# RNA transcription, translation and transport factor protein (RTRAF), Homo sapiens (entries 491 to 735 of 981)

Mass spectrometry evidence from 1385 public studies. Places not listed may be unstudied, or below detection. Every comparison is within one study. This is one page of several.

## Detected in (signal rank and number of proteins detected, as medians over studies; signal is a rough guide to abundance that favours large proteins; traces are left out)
jejunal enteroids | #1300 of 6700 (1 study)
liver spheroids | #940 of 3600 (2 studies, 850 to 1000)
SK-HEP-1 cells | #940 of 3600 (1 study)
CD8+ CAR-T cells | #1200 of 6400 (1 study)
hCMEC/D3 cells | #1200 of 5500 (2 studies, 950 to 1400)
oocytes | #680 of 1900 (1 study)
hepatic progenitor cells | #910 of 3400 (1 study)
RH36 cells | #1000 of 4300 (1 study)
menstrual blood-derived mesenchymal stem cells | #560 of 1300 (1 study)
DKFZ-BT66 cells | #1200 of 5700 (1 study)
LX-2 cells | #1300 of 7300 (2 studies, 1300 to 1400)
OCI cells | #850 of 2900 (1 study)
LN-229 cells | #850 of 2900 (1 study)
C-28/I2 cells | #980 of 3800 (1 study)
primary hepatocytes | #1100 of 4900 (3 studies, 650 to 2000)
BT-474 cells | #1200 of 5800 (4 studies, 930 to 2700)
A375R cells | #1200 of 5600 (1 study)
entorhinal cortex | #1100 of 4800 (1 study)
AML blasts | #1200 of 5800 (2 studies, 590 to 1800)
interventricular septum | #1200 of 5400 (1 study)
KYSE-270 cells | #1500 of 8300 (1 study)
colorectal adenoma | #1200 of 5200 (2 studies, 1100 to 1200)
Panc-1 cells | #1200 of 5600 (8 studies, middle half 850 to 1400)
KGN cells | #1000 of 4100 (3 studies, 720 to 1100)
PEO1 cells | #1300 of 6300 (1 study)
LNCaP cells | #1100 of 5000 (8 studies, middle half 770 to 1300)
GSC456 glioblastoma stem cells | #1400 of 7000 (1 study)
MKN45 cells | #800 of 2400 (1 study)
MDA-MB-231-LM2 cells | #1200 of 5600 (1 study)
keratinocytes | #1100 of 4200 (5 studies, 450 to 1800)
mitral valve | #890 of 3000 (1 study)
kidney cortex | #1100 of 4600 (2 studies)
muscle-tendon tissue | #890 of 3000 (1 study)
HSB-2 cells | #940 of 3300 (1 study)
prostate tumor xenograft | #630 of 1500 (1 study)
ALL-SIL cells | #940 of 3300 (1 study)
THP-1 cells | #1100 of 4400 (17 studies, middle half 990 to 1600)
BT40 cells | #1100 of 4600 (1 study)
HGEK-16 gingival keratinocytes | #910 of 3100 (1 study)
tumor pericytes | #1200 of 5600 (1 study)
H1975 cells | #900 of 3000 (1 study)
CCRF-CEM cells | #990 of 3600 (1 study)
MCF10A cells | #1100 of 4500 (10 studies, middle half 970 to 1200)
fibroblasts | #1200 of 5700 (6 studies, 740 to 2200)
anterior lens capsule | #1200 of 5500 (1 study)
KURAMOCHI cells | #1200 of 5100 (1 study)
RCC4 cells | #1300 of 6300 (1 study)
786-O cells | #720 of 1900 (2 studies, 330 to 1100)
ACHN cells | #970 of 3400 (1 study)
OE19 cells | #950 of 3200 (1 study)
cancer-associated fibroblasts | #1400 of 6700 (2 studies, 260 to 2500)
astrocytes (Homo sapiens with Human immunodeficiency virus 1 with Severe acute respiratory syndrome coronavirus 2) | #1200 of 5600 (1 study)
SF188 cells | #880 of 2800 (1 study)
meibomian gland carcinoma cells | #1000 of 3800 (1 study)
mammary xenograft tumor (Homo sapiens with Mus musculus) | #1500 of 8100 (1 study)
bronchial epithelial cells | #1100 of 4600 (2 studies, 900 to 1400)
SU.86.86 cells | #1500 of 7900 (1 study)
HPAC cells | #830 of 2400 (3 studies, 540 to 1300)
dentate gyrus | #1200 of 4900 (1 study)
carotid artery | #790 of 2200 (1 study)
epidermal keratinocytes | #860 of 2600 (2 studies, 510 to 1200)
SW48 cells | #990 of 3400 (1 study)
pancreatic cancer cell lines | #1000 of 3500 (1 study)
OE33 cells | #1200 of 4600 (2 studies, 1000 to 1300)
glomeruli | #1100 of 3800 (2 studies, 820 to 1300)
K029A cells | #1400 of 6600 (1 study)
P12-ICHIKAWA cells | #990 of 3300 (1 study)
cortical plate | #870 of 2600 (1 study)
head and neck squamous cell carcinoma tumor | #1700 of 9200 (1 study)
TT cells | #1600 of 8100 (1 study)
kidney | #960 of 3100 (8 studies, middle half 580 to 1000)
myotubes | #870 of 2500 (3 studies, 720 to 1200)
choroid plexus organoids | #1400 of 6300 (1 study)
HSC-6 cells | #990 of 3200 (1 study)
CaOV3 cells | #1200 of 5000 (1 study)
pancreatic stroma | #790 of 2000 (1 study)
prostate cancer organoids | #1500 of 7100 (1 study)
PANC-1 and stellate cell co-culture | #830 of 2200 (1 study)
pheochromocytoma cells | #1100 of 3600 (1 study)
subcutaneous adipose tissue | #990 of 3100 (4 studies, 370 to 1400)
A-498 cells | #1300 of 5300 (2 studies, 1200 to 1400)
microglia | #1500 of 7200 (1 study)
infrarenal aorta | #860 of 2300 (1 study)
SU-DIPGXIII cells | #920 of 2600 (1 study)
ventricular zone | #910 of 2600 (1 study)
THP-1 cells (Homo sapiens with Mycobacterium marinum) | #990 of 3100 (1 study)
induced hepatocytes | #1400 of 5900 (1 study)
transplanted colon organoids | #1200 of 4700 (1 study)
IMR-32 cells | #1000 of 3200 (1 study)
WI-38 cells | #900 of 2500 (1 study)
pancreatic tumor epithelium | #1000 of 3200 (1 study)
pleura | #1400 of 5500 (1 study)
CD4+ CAR-T cells | #1300 of 5100 (1 study)
hippocampus | #1200 of 4700 (2 studies, 1200 to 1300)
N/TERT-1 keratinocytes | #1500 of 6900 (1 study)
Huh7 cells (Homo sapiens with MERS coronavirus) | #1500 of 6900 (1 study)
dorsolateral prefrontal cortex | #970 of 2800 (1 study)
tumor | #1400 of 6200 (1 study)
adipose tissue mast cells | #1000 of 3000 (1 study)
maternal-fetal contact region | #640 of 1200 (1 study)
ECRF24 cells | #1100 of 3300 (1 study)
lymph node | #830 of 2000 (1 study)
RMG-1 cells | #930 of 2500 (1 study)
hematopoietic stem cells | #1100 of 3500 (1 study)
giant cell tumor of bone cells | #1600 of 7000 (1 study)
Burkitt lymphoma tumor | #1300 of 4900 (1 study)
olfactory bulb | #970 of 2700 (1 study)
epidermis | #920 of 2400 (2 studies, 780 to 1100)
RERF-LC-KJ cells | #1100 of 3300 (1 study)
embryo | #650 of 1200 (1 study)
H460 cells | #1300 of 4800 (2 studies, 1100 to 1500)
iPSC-derived neurons | #1500 of 6800 (6 studies, 460 to 2200)
brainstem organoids | #1000 of 3000 (1 study)
MNT-1 cells | #1400 of 5800 (2 studies, 970 to 1900)
cardiac microtissue | #1100 of 3300 (1 study)
H441 cells | #1600 of 7600 (3 studies, 520 to 1900)
occipital cortex | #1200 of 3800 (1 study)
HepaRG cells | #890 of 2200 (3 studies, 860 to 980)
neuroblastoma cells | #990 of 2700 (2 studies, 650 to 1300)
KBM-7 cells | #1700 of 7500 (1 study)
CHLA-266 cells | #1000 of 2700 (1 study)
meningioma | #770 of 1600 (2 studies, 400 to 1100)
HPDE cells | #960 of 2500 (1 study)
Huh-7 Lunet cells | #1000 of 2700 (1 study)
colon organoids | #1100 of 3300 (3 studies, 760 to 1300)
tonsil | #1200 of 3600 (2 studies, 1000 to 1300)
U251 cells | #1400 of 5400 (3 studies, 840 to 1900)
esophageal epithelium | #960 of 2500 (1 study)
skin | #1100 of 3400 (10 studies, middle half 1000 to 1600)
kidney tubulointerstitium | #1600 of 6800 (1 study)
ileum | #1200 of 3500 (1 study)
circulating osteoprogenitor cells | #1000 of 2900 (1 study)
bile duct | #1300 of 4600 (1 study)
brown adipocytes | #1100 of 3100 (1 study)
B cells | #1100 of 2900 (3 studies, 810 to 1400)
astrocytes | #1400 of 4800 (2 studies, 1300 to 1400)
MO3.13 cells | #880 of 2000 (3 studies, 590 to 880)
dermis | #990 of 2500 (2 studies, 810 to 1200)
bone marrow | #1200 of 3800 (2 studies, 1200 to 1300)
adipocytes | #1200 of 3700 (2 studies, 940 to 1500)
skeletal muscle fibers | #920 of 2200 (7 studies, 430 to 2200)
NUGC-4 cells | #960 of 2300 (1 study)
WM-266-4 cells | #990 of 2500 (1 study)
HLE-B3 cells | #1400 of 4600 (1 study)
Hs68 cells | #680 of 1200 (1 study)
limbal epithelial stem cells | #1300 of 4100 (1 study)
CuFi-5 cells | #1200 of 3700 (1 study)
colon goblet cells | #1700 of 6800 (1 study)
Huh7 cells (Homo sapiens with SARS coronavirus) | #1600 of 6500 (1 study)
mature monocyte-derived dendritic cells | #1300 of 3800 (1 study)
amniotic fluid cells | #1100 of 2700 (1 study)
parietal cortex | #1200 of 3700 (1 study)
monocyte-derived macrophages | #1500 of 5000 (8 studies, middle half 1400 to 1500)
skeletal muscle organoids | #620 of 920 (1 study)
monocyte-derived mature dendritic cells (Homo sapiens with Human alphaherpesvirus 2) | #1300 of 3900 (1 study)
trophectoderm-like cells | #1900 of 8600 (1 study)
colon submucosa/wall | #1100 of 3000 (1 study)
brain | #1400 of 4900 (4 studies, 800 to 2900)
CD8+ T cells | #1100 of 2600 (3 studies, 640 to 1100)
iPSC-derived astrocytes | #1700 of 6800 (4 studies, 520 to 3400)
monocyte-derived mature dendritic cells | #1300 of 3900 (1 study)
NCI-H660 cells | #2000 of 9500 (1 study)
KM12L4a cells | #1600 of 5600 (1 study)
intestinal organoid monolayers (Homo sapiens with microbial community) | #1700 of 6300 (1 study)
PC-3 and PC-3M cells | #1100 of 2600 (1 study)
middle temporal gyrus | #1200 of 3200 (1 study)
sensorimotor cortex | #1200 of 3200 (1 study)
BT-549 cells | #1600 of 5900 (4 studies, 1100 to 3000)
H1944 cells | #1100 of 2700 (1 study)
blood platelets | #1100 of 2600 (2 studies, 860 to 1300)
Huh7 cells (Homo sapiens with Zika virus) | #900 of 1800 (1 study)
UPMM3 cells | #1200 of 3200 (1 study)
H226 cells | #1200 of 3100 (1 study)
skull bone marrow | #1400 of 4300 (1 study)
SW1710 cells | #1100 of 2500 (1 study)
skin mast cells | #1200 of 2900 (1 study)
HCCLM3 cells | #1600 of 5800 (1 study)
CFPAC-1 cells | #1000 of 2200 (2 studies, 800 to 1200)
patient-derived tumoroids | #1700 of 6600 (1 study)
type 2 skeletal muscle fibers | #940 of 1900 (1 study)
1411H cells | #980 of 2100 (1 study)
D283 Med cells | #2100 of 9600 (1 study)
soleus muscle | #1500 of 4700 (2 studies, 1400 to 1600)
HPNE cells | #1500 of 4900 (1 study)
iPSC-derived midbrain progenitor cells | #1800 of 6700 (1 study)
tumor interstitial fluid | #1000 of 2200 (1 study)
hepatocytes | #1400 of 4100 (7 studies, 1300 to 1800)
hepatocyte spheroids | #1200 of 3200 (3 studies, 1000 to 1700)
Hs 766T cells | #1100 of 2400 (2 studies, 860 to 1300)
right ventricle myocardium | #1100 of 2600 (1 study)
SiHa cells | #830 of 1400 (1 study)
BxPC-3 cells | #1300 of 3300 (3 studies, 1000 to 1300)
QH cells | #1300 of 3500 (1 study)
skeletal muscle | #1000 of 2200 (10 studies, middle half 770 to 1300)
thyroid | #1000 of 2000 (2 studies, 570 to 1400)
RT-112 cells | #1100 of 2600 (2 studies, 1100 to 1200)
cerebellar cortex | #850 of 1500 (1 study)
Purkinje cells | #1300 of 3400 (1 study)
bladder cancer cell lines | #1500 of 4900 (1 study)
iPSC-derived skeletal muscle cells | #760 of 1200 (1 study)
ocular surface | #890 of 1600 (1 study)
Huh7 cells (Homo sapiens with Dengue virus) | #950 of 1800 (1 study)
neutrophils | #1200 of 3100 (4 studies, 530 to 1700)
premotor cortex | #1400 of 3700 (1 study)
UPMD2 cells | #1300 of 3200 (1 study)
monocytes (Homo sapiens with Zika virus) | #1200 of 2800 (1 study)
fibroblasts (Homo sapiens with Murine respirovirus) | #1900 of 7300 (1 study)
C-33 A cells | #820 of 1400 (1 study)
upper respiratory tract swabs (Homo sapiens with Severe acute respiratory syndrome coronavirus 2) | #780 of 1200 (1 study)
monocytes | #1200 of 3000 (3 studies, 980 to 2200)
aortic valve | #1400 of 3800 (1 study)
distal colon | #890 of 1600 (1 study)
ovarian carcinoma | #1500 of 4400 (1 study)
visceral adipose tissue | #1100 of 2400 (2 studies)
white matter | #1100 of 2600 (5 studies, 600 to 2000)
low-density neutrophils | #1300 of 3200 (1 study)
monocyte-derived mature dendritic cells (Homo sapiens with Human alphaherpesvirus 1) | #1400 of 3900 (1 study)
mature monocyte-derived dendritic cells (Homo sapiens with human herpesvirus 2) | #1400 of 3800 (1 study)
liver | #1600 of 4800 (18 studies, middle half 1300 to 1700)
duodenum | #880 of 1500 (1 study)
mature scar | #860 of 1400 (1 study)
C1R cells | #1100 of 2200 (1 study)
cardiac fibroblasts | #1300 of 3200 (2 studies, 1000 to 1600)
glioblastoma stem cells | #1200 of 2900 (2 studies, 920 to 1600)
H292 cells | #940 of 1700 (1 study)
vertebra | #1700 of 5700 (1 study)
mature monocyte-derived dendritic cells (Homo sapiens with human herpesvirus 1) | #1400 of 3800 (1 study)
C3A cells | #1400 of 3400 (1 study)
proximal colon | #910 of 1600 (1 study)
pancreatic tumor stroma | #1000 of 1900 (1 study)
right atrial appendage | #1500 of 3900 (1 study)
SNU-387 cells | #1900 of 6300 (2 studies, 880 to 2800)
pancreatic cancer cells | #1900 of 6300 (3 studies, 530 to 2000)
naive B cells | #1000 of 1800 (1 study)
medulla oblongata | #1300 of 2900 (1 study)
anus | #1200 of 2600 (1 study)
prefrontal cortex | #2200 of 8500 (1 study)
heart | #1300 of 2800 (5 studies, 1100 to 2900)
iPSC-derived microglia | #1600 of 4800 (4 studies, 970 to 2300)
NCM460 cells | #880 of 1300 (1 study)
endometrial stromal cells | #850 of 1300 (1 study)
differentiated SH-SY5Y cells | #870 of 1300 (1 study)
adrenal gland | #1900 of 6300 (3 studies, 1400 to 2200)
SUIT-2 cells | #1200 of 2300 (2 studies, 840 to 1500)
UPMM2 cells | #1300 of 3000 (1 study)